DRC7 Dynein regulatory complex subunit 7, Homo sapiens [Q8IY82]

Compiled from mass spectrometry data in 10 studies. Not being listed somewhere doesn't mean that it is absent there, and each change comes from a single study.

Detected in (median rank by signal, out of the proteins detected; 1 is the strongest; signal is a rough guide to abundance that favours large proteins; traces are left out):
small airway: rank 980 of 2600 (1 study)
sperm: rank 1500 of 5000 (5 studies, 690 to 2700)
bronchoalveolar lavage fluid: rank 1900 of 4600 (1 study)
anus: rank 1600 of 2600 (1 study)
honeycomb cyst airway: rank 1900 of 3500 (1 study)

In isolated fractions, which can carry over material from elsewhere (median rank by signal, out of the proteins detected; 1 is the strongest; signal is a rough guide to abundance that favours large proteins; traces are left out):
MCF-12F cells, mitochondria: rank 160 of 2100 (1 study)

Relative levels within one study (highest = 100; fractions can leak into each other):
MCF-12F cells mitochondria 100, MDA-MB-231 cells mitochondria 15, T47D cells mitochondria 14

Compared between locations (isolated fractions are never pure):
laser-microdissected epithelial cells from human fallopian tube lesions and high-grade serous carcinoma; FOXJ1-positive vs FOXJ1-negative epithelium: 2.6× higher (n=25)